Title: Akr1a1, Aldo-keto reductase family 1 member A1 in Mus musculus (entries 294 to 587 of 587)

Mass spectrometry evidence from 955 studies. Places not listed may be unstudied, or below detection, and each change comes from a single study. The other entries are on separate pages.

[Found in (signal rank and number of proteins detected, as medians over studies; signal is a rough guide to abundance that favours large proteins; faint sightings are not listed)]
- forebrain excitatory neurons — no. 970 of 4700 (1 study)
- ascites — no. 540 of 1500 (2 studies, 440 to 650)
- ML-1 cells — no. 1200 of 7000 (1 study)
- lung neutrophils — no. 900 of 4000 (2 studies, 840 to 960)
- tail tendon — no. 690 of 2300 (1 study)
- gastrocnemius muscle — no. 830 of 3100 (6 studies, 440 to 1100)
- naive CD8+ T cells — no. 1000 of 4700 (2 studies, 980 to 1100)
- mast cells — no. 1200 of 6600 (1 study)
- somites — no. 1300 of 7500 (1 study)
- pre-B cells — no. 840 of 3000 (2 studies, 720 to 960)
- heart — no. 920 of 3500 (32 studies, middle half 790 to 1200)
- Renca cells — no. 470 of 920 (1 study)
- T cells — no. 1100 of 5100 (4 studies, 660 to 1700)
- T-cell blasts — no. 1000 of 4100 (1 study)
- middle cerebral artery — no. 510 of 1100 (1 study)
- blood plasma — no. 490 of 960 (3 studies, 440 to 510)
- liver-recruited macrophages — no. 1100 of 4600 (1 study)
- pancreatic ductal adenocarcinoma xenograft (Homo sapiens with Mus musculus) — no. 840 of 2800 (1 study)
- heart infarct border zone — no. 860 of 2900 (1 study)
- aortic root — no. 800 of 2400 (1 study)
- heart left ventricle — no. 860 of 2900 (7 studies, 540 to 2100)
- anterior presomitic mesoderm — no. 1400 of 7500 (1 study)
- rod photoreceptors — no. 530 of 1100 (1 study)
- cortical astrocytes — no. 1000 of 3900 (2 studies, 580 to 1500)
- MIN6 cells — no. 1200 of 5600 (2 studies, 950 to 1500)
- superior mesenteric artery — no. 820 of 2400 (1 study)
- Ba/F3 cells — no. 1200 of 4900 (3 studies, 1100 to 1200)
- posterior presomitic mesoderm — no. 1400 of 7400 (1 study)
- cardiomyocytes — no. 1000 of 3900 (2 studies, 920 to 1200)
- cortical GFP-negative cells — no. 1100 of 3900 (2 studies, 940 to 1200)
- lacrimal gland — no. 650 of 1500 (1 study)
- KPK cells — no. 1000 of 3700 (1 study)
- skeletal muscle — no. 970 of 3200 (16 studies, middle half 700 to 1100)
- cornea — no. 520 of 880 (1 study)
- Neuro-2a cells — no. 1300 of 5200 (4 studies, 990 to 3100)
- kidney medullary cells — no. 1200 of 4200 (1 study)
- bone marrow neutrophils — no. 1100 of 3700 (4 studies, 450 to 1300)
- naive CD4+ T cells — no. 1100 of 3500 (4 studies, 870 to 1800)
- muscle satellite cells — no. 980 of 2700 (1 study)
- cornea (Mus musculus with Homo sapiens) — no. 550 of 830 (1 study)
- muscle-tendon junction — no. 1100 of 3400 (1 study)
- Hoxb8 progenitor cells — no. 1400 of 4800 (1 study)
- mIMCD-3 cells — no. 1400 of 5100 (2 studies, 980 to 1800)
- Hoxb8-derived neutrophils — no. 1200 of 3900 (1 study)
- cardiac endothelial cells — no. 920 of 2100 (1 study)
- tibialis anterior muscle — no. 890 of 2000 (3 studies, 480 to 930)
- N9 microglia — no. 1600 of 6300 (1 study)
- lineage-negative bone marrow cells — no. 1300 of 4000 (1 study)
- hematopoietic progenitor cells — no. 1700 of 6600 (1 study)
- cerebral microvessels — no. 1000 of 2300 (1 study)
- TtT/GF cells — no. 980 of 2000 (1 study)
- back skin dermis — no. 990 of 1900 (1 study)
- triceps brachii muscle — no. 1000 of 2000 (1 study)
- colon epithelium (Mus musculus with Citrobacter rodentium) — no. 1800 of 6300 (1 study)
- lung adenocarcinoma cells — no. 1700 of 5500 (1 study)
- Pfa1 embryonic fibroblasts — no. 1000 of 1900 (1 study)
- LSK hematopoietic stem and progenitor cells — no. 920 of 1500 (1 study)
- induced regulatory T cells — no. 1500 of 3800 (1 study)
- Hoxb8-FL cells — no. 1200 of 2600 (1 study)
- cecal contents (microbial community with Mus musculus) — no. 1100 of 1800 (1 study)
- leukemia stem cells — no. 2000 of 6100 (2 studies, 2000 to 2100)
- hippocampal graft (Homo sapiens with Mus musculus) — no. 2300 of 7600 (1 study)
- activated CD4+ T cells — no. 1800 of 4600 (2 studies, 1800 to 1900)
- NSC-34 cells — no. 2200 of 6300 (1 study)
- KP-1 cells — no. 2200 of 3600 (1 study)
- mammary xenograft tumor (Homo sapiens with Mus musculus) — no. 3400 of 8100 (1 study)

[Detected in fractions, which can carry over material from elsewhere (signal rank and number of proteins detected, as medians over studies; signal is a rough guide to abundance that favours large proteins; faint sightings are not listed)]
- bone marrow-derived macrophages, culture medium — no. 16 of 1200 (1 study)
- kidney, ribosomes — no. 11 of 310 (1 study)
- spleen macrophages, culture medium — no. 17 of 280 (1 study)
- mesothelial cells, cytosol — no. 78 of 4200 (1 study)
- gonadal white adipocytes, culture medium — no. 110 of 6900 (1 study)
- hippocampus, cytosol — no. 130 of 7800 (1 study)
- kidney, nuclear extract — no. 140 of 7200 (1 study)
- liver, membranes — no. 100 of 3500 (1 study)
- cerebral cortex, cytosol — no. 160 of 8200 (1 study)
- embryonic fibroblasts, cytoplasm — no. 83 of 2000 (1 study)
- cancer-associated fibroblasts, culture medium — no. 120 of 3400 (1 study)
- hepatocytes, culture medium — no. 75 of 1400 (1 study)
- liver, cytoplasm — no. 170 of 6600 (1 study)
- MH-S cells, extracellular vesicles — no. 140 of 4300 (1 study)
- bone marrow, cytoplasm — no. 190 of 7300 (1 study)
- liver, post-nuclear supernatant — no. 150 of 3800 (1 study)
- MC38 cells, culture medium — no. 110 of 1800 (1 study)
- cortical cultures, culture medium (Mus musculus with Human alphaherpesvirus 1) — no. 140 of 2600 (1 study)
- Tm1 cells, culture medium — no. 83 of 940 (1 study)
- small intestinal epithelial cells, cytosol — no. 200 of 4900 (1 study)
- fibroblasts, culture medium — no. 130 of 1900 (2 studies, 110 to 150)
- tail tendon, soluble fraction — no. 150 of 2600 (1 study)
- brain microvessels, microvascular fragments — no. 300 of 9100 (1 study)
- Melan-A cells, extracellular vesicles — no. 96 of 830 (1 study)
- Melan-a cells, culture medium — no. 99 of 850 (1 study)
- bone marrow-derived macrophages, extracellular vesicles — no. 100 of 830 (1 study)
- MIN6 cells, culture medium — no. 120 of 1100 (1 study)
- kidney, extracted fraction — no. 190 of 2300 (1 study)
- cortical cultures, culture medium — no. 200 of 2500 (1 study)
- cultured cancer cell lines, extracellular vesicles — no. 160 of 1400 (1 study)
- kidney, mitochondria — no. 180 of 1600 (1 study)
- reprogrammed hepatocytes, culture medium — no. 190 of 1700 (1 study)
- pancreatic cancer cells, culture medium — no. 250 of 2800 (1 study)
- liver, extracellular vesicles — no. 170 of 1400 (1 study)
- bone marrow neutrophils, neutrophil extracellular traps — no. 340 of 4600 (1 study)
- 9091 pancreatic cancer cells, culture medium — no. 260 of 2700 (1 study)
- dental epithelium, nucleus — no. 220 of 2000 (1 study)
- small intestine, extracellular vesicles — no. 150 of 900 (1 study)
- 8661 pancreatic cancer cells, culture medium — no. 260 of 2600 (1 study)
- astrocytes, culture medium — no. 320 of 3400 (1 study)
- hippocampus, soluble fraction — no. 220 of 1500 (1 study)
- dermal fibroblasts, culture medium — no. 200 of 1200 (2 studies, 150 to 250)
- primary hepatocytes, culture medium — no. 320 of 2900 (1 study)
- RAW264.7 cells, culture medium — no. 160 of 680 (1 study)
- cerebral cortex, synaptosomes — no. 500 of 6400 (2 studies, 330 to 670)
- brain endothelial cells, culture medium — no. 280 of 2000 (1 study)
- bone marrow neutrophils, neutrophil extracellular traps (Mus musculus with SFTS virus) — no. 410 of 4200 (1 study)
- B16-F1 cells, extracellular vesicles — no. 240 of 1500 (1 study)
- lung, soluble fraction — no. 290 of 1900 (1 study)
- cortical neuron neurites, neurites — no. 460 of 4500 (1 study)
- iKras PDAC cells, OOPS organic phase — no. 370 of 2600 (1 study)
- embryonic fibroblasts, culture medium — no. 350 of 2300 (2 studies, 260 to 430)
- embryonic fibroblasts, membranes — no. 450 of 3700 (1 study)
- C2C12 cells, cytoplasm — no. 630 of 6900 (1 study)
- kidney tubular epithelial cells, mitochondria — no. 280 of 1400 (1 study)
- bone marrow c-Kit+ cells, culture medium — no. 260 of 1000 (1 study)
- hippocampus, synaptosomes — no. 550 of 4800 (5 studies, 400 to 820)
- testis, 80S ribosomes — no. 300 of 1400 (1 study)
- kidney, integral membranes — no. 350 of 1700 (1 study)
- liver, mitochondria — no. 440 of 2700 (1 study)
- striatum, synaptosomes — no. 760 of 7800 (1 study)
- MIN6 cells, extracellular vesicles — no. 280 of 1100 (1 study)
- bone marrow, membranes — no. 820 of 8500 (1 study)
- cerebral cortex, synaptic fraction — no. 370 of 1700 (1 study)
- lung, insoluble fraction — no. 400 of 2000 (1 study)
- striatum synaptosomes, synaptosomes — no. 460 of 2500 (1 study)
- cortical neuron soma, soma — no. 700 of 5800 (1 study)
- tail tendon, high salt/SDS extract — no. 310 of 1100 (1 study)
- B16-F1R2 cells, extracellular vesicles — no. 370 of 1500 (1 study)
- skeletal muscle, cytosol — no. 370 of 1500 (1 study)
- retina outer nuclear layer, outer nuclear layer — no. 550 of 3200 (1 study)
- pancreas, soluble fraction — no. 620 of 4000 (1 study)
- mesothelial cells, membranes — no. 760 of 6000 (1 study)
- C2C12 myotubes, culture medium — no. 350 of 1200 (1 study)
- synaptosomes — no. 550 of 3000 (1 study)
- embryonic stem cells, cytosol — no. 590 of 3300 (1 study)
- liver, nuclear extract — no. 860 of 6500 (1 study)
- hippocampus, P2 membrane fraction — no. 580 of 2900 (1 study)
- hepatic stellate cells, cytosol — no. 600 of 3100 (1 study)
- cerebral cortex, synaptoneurosomes — no. 800 of 5500 (2 studies, 670 to 930)
- brain, synaptoneurosomes — no. 740 of 4300 (1 study)
- brain, mitochondria — no. 650 of 3100 (1 study)
- primary hepatocytes, insoluble fraction — no. 550 of 2200 (1 study)
- primary myoblasts, cytoplasm — no. 730 of 3800 (1 study)
- brain endothelial cells, extracellular vesicles — no. 870 of 4900 (1 study)
- hippocampus, FACS-sorted mossy fiber synaptosomes — no. 630 of 2400 (1 study)
- brown adipose tissue, mitochondria — no. 850 of 4300 (1 study)
- retina photoreceptor segments, photoreceptor segments — no. 720 of 3000 (1 study)
- frontal cortex, synaptosomes — no. 750 of 3100 (1 study)
- brain, extracellular vesicles — no. 720 of 2900 (2 studies, 510 to 940)
- inferior colliculus, synaptosome-enriched P2 fraction — no. 920 of 4700 (1 study)
- gastrocnemius muscle, soluble fraction — no. 890 of 4300 (1 study)
- brain, synaptic vesicles — no. 760 of 3100 (1 study)
- dermal microvascular endothelial cells, extracellular vesicles — no. 790 of 3300 (1 study)
- embryonic stem cells, nucleus — no. 900 of 4200 (1 study)
- T-cell blasts, exosomes — no. 830 of 3500 (1 study)
- brain, membranes — no. 760 of 2800 (2 studies, 230 to 1300)
- lung, extracellular vesicles — no. 900 of 3600 (1 study)
- embryonic stem cells, chromatin — no. 1200 of 5700 (2 studies, 840 to 1500)
- spinal cord, insoluble fraction — no. 980 of 3800 (1 study)
- stem cells, chromatin — no. 1100 of 4600 (1 study)
- heart, mitochondria — no. 890 of 3000 (1 study)
- brain and spinal cord, myelin — no. 1100 of 4400 (1 study)
- retina, membranes — no. 1100 of 4200 (1 study)
- heart, membranes — no. 1300 of 4900 (1 study)
- small intestinal epithelial cells, membranes — no. 1500 of 6400 (1 study)
- lung, nuclear extract — no. 1800 of 7400 (1 study)

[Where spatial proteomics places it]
- cytosol — E14TG2a cells, RAW264.7 cells

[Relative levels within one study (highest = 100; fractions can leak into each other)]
- 2-cell embryo 100, 1-cell embryo 99, 4-cell embryo 96, 8-cell embryo 95, down to blastocyst 50
- kidney 100, liver 49, heart 40, spleen 37, down to telencephalon 32
- kidney 100, liver 35, brain 14
- kidney 100, thymus 6, lung 4, spleen 2
- 4-cell embryo 100, 8-cell embryo 82, morula 82, late 1-cell embryo 81, down to blastocyst 29
- cultured microglia 100, BV-2 cells 38, microglia 29
- kidney 100, liver 33, brain 10
- kidney 100, liver 32, bone marrow 16, spleen 15, down to heart 9
- sciatic nerve 100, paw skin 65, dorsal spinal cord 52, dorsal root ganglion 39
- fractions of neural stem cells: cytosol 100, whole 47, nucleus 6
- fractions of 4T1 cells: motile vesicles 100, large extracellular vesicles 69, small extracellular vesicles 67, blebbisomes 47, down to 2800 g pellet 37

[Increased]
- secreted proteins in concentrated culture supernatant of mouse 9091 pancreatic cancer cells; trametinib plus nintedanib (3 days) vs untreated: 1.6-fold (n=3)
- secreted proteins in concentrated culture supernatant of mouse 9091 pancreatic cancer cells; trametinib plus nintedanib (7 days) vs untreated: 2.1-fold (n=3)
- amniotic fluid of mouse fetuses; day 17 vs day 15: 2.9-fold (n=3)
- cytoplasmic fraction of bone marrow cells from INR leukemic mice co-cultured with bone marrow endothelial cells; Compound 27 Elovl1 inhibitor (5 days) vs vehicle: 1.6-fold (n=3)
- conditioned medium (secretome) of cultured wild-type mouse bone marrow-derived macrophages; M1 polarisation vs M0, wild-type macrophages: 1.5-fold (n=4)
- brown adipose tissue of adult mice; germline Ucp1 knockout vs wild type: 1.4-fold (n=8)
- in vitro activated cytotoxic T lymphocytes from mouse, maintained in IL-2; Usp30 knockout vs wild type, IL-2 maintained: 1.6-fold (n=4)
- in vitro activated cytotoxic T lymphocytes from mouse, maintained in IL-2; Usp30 knockout vs wild type, both restimulated with anti-CD3 for 4.5 h: 1.5-fold (n=4)
- epididymal visceral white adipose tissue of mice; 8 weeks high-fat diet vs 8 weeks regular chow: 2-fold (n=5)
- epididymal visceral white adipose tissue of mice; 4 weeks high-fat diet then 4 weeks chow vs 8 weeks regular chow: 3.2-fold (n=5)
- mouse EPP2 pancreatic cancer cells with doxycycline-induced Cas9; Ctu1 knockout vs control, both DMSO: 1.7-fold (n=5)
- mouse EPP2 pancreatic cancer cells with doxycycline-induced Cas9; Elp3 knockout vs control, both DMSO: 2-fold (n=5)
- mouse EPP2 pancreatic cancer cells with doxycycline-induced Cas9; Ctu1 knockout vs control, both with 50 nM rapamycin: 2.4-fold (n=5)
- mouse EPP2 pancreatic cancer cells with doxycycline-induced Cas9; Elp3 knockout vs control, both with 50 nM rapamycin: 2.4-fold (n=5)
- mouse EPP2 pancreatic cancer cells with doxycycline-induced Cas9; 50 nM rapamycin (40 h) vs DMSO in Ctu1 knockout cells: 1.6-fold (n=5)
- medium conditioned for 24 h by gonadal white adipose tissue adipocytes from high-fat-diet-fed mice; medium from Atg7 knockout adipocytes vs medium from wild type adipocytes, both on high-fat diet: 3.4-fold (n=4)
- hearts of 26-day-old Bud23 fl/fl mice; Bud23 knockout (Mck-Cre) vs Cre-negative littermate control: 1.5-fold (n=3)
- ultrapure mitochondria isolated from hearts of 17-week-old mice; Ssbp1 knockout vs control: 1.6-fold (n=5)
- heart tissue of mice; heterozygous Chchd10 mutant knock-in vs wild type: 2.4-fold (n=4)
- heart tissue of mice; Barth syndrome model vs wild type, both given solvent: 4-fold (n=3)
- mouse HL-1 cardiomyocyte cells; hypoxia (10% O2) 24 h vs normoxia: 1.7-fold (n=3)
- mouse HL-1 cardiomyocyte cells; hypoxia (10% O2) 48 h vs normoxia: 2-fold (n=3)
- immortalized bone-marrow-derived macrophages from mice; Pam3CSK4 priming then transfected Kdo2-lipid A vs untreated: 1.6-fold (n=3)
- mini-gut organoids grown from mouse Lgr5+ intestinal stem cells in Matrigel; differentiated enterocyte-like state (Wnt inhibition with IWP-2) vs crypt-like state (Wnt stimulation with CHIR99021): 2.4-fold (n=3)
- mini-gut organoids grown in Matrigel from mouse Lgr5+ intestinal stem cells; differentiated (Wnt inhibition, IWP-2) vs crypt-like (Wnt stimulation, CHIR99021): 2.4-fold (n=3)
- small intestinal organoids from VillinCreER T2 Cdk8 flox/flox Cdk19 knockout mice; 4-OHT-induced Cdk8 deletion (Cdk8/19 knockout) vs ethanol vehicle: 1.6-fold (n=3)
- kidney of C57BL/6J mice; 4 weeks vs 1 week of age: 4.3-fold (n=10)
- whole lenses of postnatal day 1 C57BL/6J mice vs whole lenses of embryonic day 15.5 C57BL/6J mice; postnatal day 1 vs embryonic day 15.5, wild type: 1.6-fold (n=3)
- whole lenses of postnatal day 30 C57BL/6J mice vs whole lenses of postnatal day 1 C57BL/6J mice; postnatal day 30 vs postnatal day 1, wild type: 1.3-fold (n=3)
- leukemia stem cell-enriched GFP+Kit+ bone marrow cells from mice transplanted with LSK cells transduced with an oncogene; AML1-ETO-driven vs MLL-AF9-driven leukemia: 3-fold (n=4)
- liver of male C57BL/6 mice; NPLC0393 vs no NPLC0393, both with CCl4: 1.4-fold (n=3)
- liver of C57BL/6J mice; 4 weeks vs 1 week of age: 1.7-fold (n=10)
- livers of adult female mice after 24 h fasting; hepatocyte Tsc1 knockout vs wild type: 1.5-fold (n=4)
- livers of adult female mice after 24 h fasting; hepatocyte Tsc1 knockout with RagA GTP vs wild type: 1.3-fold (n=4)
- mouse macrophages in culture; Neisseria OMVs (50 µg/mL, 24 h) vs PBS: 1.6-fold (n=3)
- cultured primary mouse mast cells; IgE and IL-33 vs untreated: 1.8-fold (n=4)
- cultured primary mouse mast cells; IL-4 and IL-33 vs untreated: 1.9-fold (n=4)
- cultured primary mouse mast cells; IgE, IL-4 and IL-33 vs untreated: 2.2-fold (n=4)
- SILAC heavy-labelled mouse MIN6 insulinoma cells; lean-mouse adipocyte EVs (ultracentrifugation) vs vehicle: 1.9-fold (n=4)
- SILAC heavy-labelled mouse MIN6 insulinoma cells; obese-mouse adipocyte EVs (ultracentrifugation) vs vehicle: 2.1-fold (n=4)
- oocytes isolated from mouse ovaries; postnatal day 5 vs day 2: 2.7-fold (n=6)
- oocytes isolated from mouse ovaries; postnatal day 10 vs day 5: 1.7-fold (n=6)
- oocytes isolated from mouse ovaries; postnatal day 15 vs day 10: 1.9-fold (n=6)
- primary hepatocytes isolated from liver of adult male C57BL/6NTac mice and 2D-cultured vs liver of adult male C57BL/6NTac mice; 24 h 2D culture of primary hepatocytes vs whole liver: 1.8-fold (n=8)
- phagosomes isolated from RAW264.7 mouse macrophages; IFN-γ activation vs resting: 4.6-fold (n=3)
- right ventricle of mice; Pkp2 conditional knockout vs control: 1.4-fold (n=5)
- testis of 11-month-old male mice; human aromatase overexpression (AROM+) vs wild type: 1.6-fold (n=3)

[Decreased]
- primary B cells from mouse lymph nodes, activated in culture; LPS + IL-4 stimulation vs naive: 2.1-fold (n=3)
- primary B cells from mouse lymph nodes; activated vs naive: 1.5-fold (n=3)
- B cells purified from lymph nodes of adult C57BL/6 mice; anti-CD40 + IL-4 (40 h) vs naive: 1.7-fold (n=3)
- B cells purified from lymph nodes of adult C57BL/6 mice; anti-IgM + anti-CD40 + IL-4 (40 h) vs naive: 1.6-fold (n=3)
- B cells purified from lymph nodes of adult C57BL/6 mice; anti-IgM + IL-4 (40 h) vs naive: 1.8-fold (n=3)
- blastocysts from C57BL/6J female x PWK/PhJ male mice, cultured in vitro from 8-cell embryos vs full-grown oocytes of C57BL/6J female mice; blastocyst vs full-grown oocyte: 3.9-fold (n=2)
- flow-sorted bone marrow neutrophils of adult mice; Candida albicans infection (5 days) vs PBS injection: 1.7-fold (n=3)
- bronchoalveolar lavage fluid of mice; LPS (48 h) vs unchallenged, wild type mice: 3.7-fold
- bronchoalveolar lavage fluid of mice; LPS (48 h) vs unchallenged, mannose receptor knockout mice: 4.4-fold
- interscapular brown adipose tissue of mice; high-fat diet vs normal chow diet: 1.3-fold (n=4)
- brown adipose tissue of mice; 12 weeks high-fat diet vs chow diet, in wild type: 1.5-fold (n=4)
- conditioned serum-free medium of differentiated C2C12 myotubes; insulin (10 nM, 6 h) vs untreated: 1.5-fold (n=5)
- primary CD4+ T cells from mice transduced with an empty vector; CD3/CD28 activation for 24 h vs non-stimulated, empty vector: 1.6-fold (n=4)
- primary CD4+ T cells from mice transduced with an empty vector; CD3/CD28 activation for 48 h vs non-stimulated, empty vector: 1.7-fold (n=4)
- isolated colonic epithelial cells of mice; epithelial Dhps deletion vs floxed control, both infected with Citrobacter rodentium: 1.9-fold (n=3)
- EpCAM+ colonic epithelial cells sorted from distal colon of C57BL/6 mice; wild-type C. rodentium-attached cells (6 dpi) vs uninfected: 3.4-fold (n=3)
- EpCAM+ colonic epithelial cells sorted from distal colon of C57BL/6 mice; CRM12 C. rodentium-attached cells (6 dpi) vs uninfected: 3.3-fold (n=3)
- EpCAM+ colonic epithelial cells sorted from distal colon of C57BL/6 mice; C. rodentium-attached vs non-attached cells, CRM12 infection at 6 dpi: 1.5-fold (n=3)
- mouse embryonic fibroblasts and early iPSC colonies during reprogramming with Yamanaka factors; CYLD-deficient vs wild-type, day 3 of reprogramming: 2-fold (n=3)
- mouse embryonic fibroblasts and early iPSC colonies during reprogramming with Yamanaka factors; CYLD-deficient vs wild-type, day 4 of reprogramming: 2.7-fold (n=3)
- immortalized mouse macrophages with CRISPR MARCKS knockout; LPS (24 h) vs untreated, in MARCKS knockout cells: 1.5-fold (n=3)
- intestinal epithelial cells isolated from the colon of mice; wild-type Citrobacter rodentium infection vs uninfected: 1.8-fold (n=2)
- kidney of adult mice; unilateral ureteral obstruction vs sham operation: 6.4-fold (n=5)
- extracted fraction of kidneys from mice; Pkd1nl/nl vs wild type: 2-fold (n=4)
- mitochondria isolated from liver of adult C3H/HeJ mice; DEN-induced tumor vs saline-treated liver: 1.7-fold (n=8)
- mitochondria isolated from liver of adult C3H/HeJ mice; DEN-induced tumor vs nontumor tissue of DEN-treated mice: 2-fold (n=9)
- liver of C57BL/6N-background mice; Apc/Smad4 intestinal cancer cachexia vs wild-type littermates, males: 1.3-fold (n=2)
- liver of BALB/c nude mice; SEKI melanoma xenograft cachexia vs tumour-free controls, males: 1.3-fold (n=2)
- liver of male C57BL/6 mice; CCl4 vs olive oil control: 1.5-fold (n=3)
- liver of LAP-tTA/tetO-MYC mice; MYC-driven hepatocellular carcinoma (MYC on) vs normal liver (MYC off): 3.8-fold (n=9)
- oocyte-like cells (mini-oocytes) induced in culture from mouse embryonic stem cells vs fully grown oocytes collected from ovaries of mice; 4F mini-oocytes (day 21) vs in vivo fully grown oocytes: 1.7-fold (n=3)
- oocyte-like cells (mini-oocytes) induced in culture from mouse embryonic stem cells vs fully grown oocytes collected from ovaries of mice; 8F mini-oocytes (day 21) vs in vivo fully grown oocytes: 1.7-fold (n=3)
- purified monocytic myeloid-derived suppressor cells differentiated ex vivo from bone marrow of C57BL/6 mice vs ex vivo differentiated bone marrow-derived myeloid cells of C57BL/6 mice cultured in B16F0-MCSF conditioned medium; monocytic MDSC vs TAM: 3-fold (n=3)
- flow-sorted splenic CD4+ T cells from Plasmodium chabaudi-infected mice at day 6 of infection; activated (CD11a-positive) vs control (CD11a-negative) CD4+ T cells, in wild-type mice: 1.5-fold (n=3)
- flow-sorted splenic CD4+ T cells from Plasmodium chabaudi-infected mice at day 6 of infection; activated (CD11a-positive) vs control (CD11a-negative) CD4+ T cells, in P2rx7 knockout mice: 1.6-fold (n=3)
- tears of adult female mice; corneal abrasion (18 h) vs basal, in Pax6+/- mutant mice: 1.6-fold (n=5)

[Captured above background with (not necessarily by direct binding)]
- immunoprecipitates from mouse hippocampus extract; anti-Neuroligin 2 IP vs anti-Gria2/3 control IP: 2.4-fold (n=4)
- streptavidin pull-downs of biotinylated proteins from mouse RAW264.7 macrophage cells expressing TurboID; TurboID-TTP pull-down vs TurboID alone, both after LPS for 4 h: quantified only in TurboID-TTP LPS (n=3)
- sciatic nerve axoplasm of mice, pulled down with biotinylated RNA; B2 SINE 5' fragment RNA pull-down vs biotin-only pull-down: 2.8-fold (n=3)

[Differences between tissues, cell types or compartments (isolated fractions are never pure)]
- extracellular vesicles from mouse 4T1 breast cancer cells; MoVes vs small EVs: 1.7-fold higher (n=3)
- Mus musculus; brain capillary fraction vs whole brain lysate: 3.8-fold lower (n=4)
- Mus musculus; GFP-positive interneurons vs GFP-negative cells, both from sham mice: 1.8-fold lower (n=6)
- Mus musculus ribosomes; kidney vs liver: 12-fold higher (n=4)
- Mus musculus; kidney vs brain: 7-fold higher (n=2)
- Mus musculus; kidney vs brain: 9.9-fold higher (n=2)
- Mus musculus nuclear extract; kidney vs liver, ZT4: 6.9-fold higher (n=3)
- Mus musculus nuclear extract; kidney vs liver, ZT7: 15-fold higher (n=3)
- Mus musculus nuclear extract; kidney vs liver, ZT10: 5.1-fold higher (n=3)
- Mus musculus; abscess vs cortex, 4 days post infection: 2.8-fold lower (n=3)
- Mus musculus; abscess vs cortex, 10 days post infection: 7-fold lower (n=2)
- hepatocytes sorted by CD73 and E-cadherin from mouse liver; lobule layer 8 vs lobule layer 1: 1.7-fold lower (n=5)
- Mus musculus; liver vs kidney: 2-fold lower (n=4)
- Mus musculus; liver vs brain: 2.5-fold higher (n=2)
- Mus musculus; liver vs brain: 3.3-fold higher (n=2)
- Mus musculus; lung vs kidney: 24-fold lower (n=3)
- Mus musculus membranes; lung vs liver: 28-fold lower (n=3)
- Mus musculus nuclear extract; lung vs liver, ZT10: 7.3-fold lower (n=3)
- mouse neural stem cells; nucleus vs whole cell input: 8.3-fold lower (n=4)
- mouse neural stem cells; nucleus vs cytosol: 18-fold lower (n=4)
- Mus musculus T-cell blasts; exosomes vs parental cell lysate: 1.8-fold higher (n=3)
- Mus musculus; thymus vs spleen: 2.4-fold higher (n=3)

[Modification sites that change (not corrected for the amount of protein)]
- Y210 phosphotyrosine (Q9JII6): mouse NMuMG mammary epithelial cells stably expressing the indicated construct; Fgfr2 lacking exon 18 vs full-length Fgfr2: quantified only in Fgfr2-dE18 (n=3)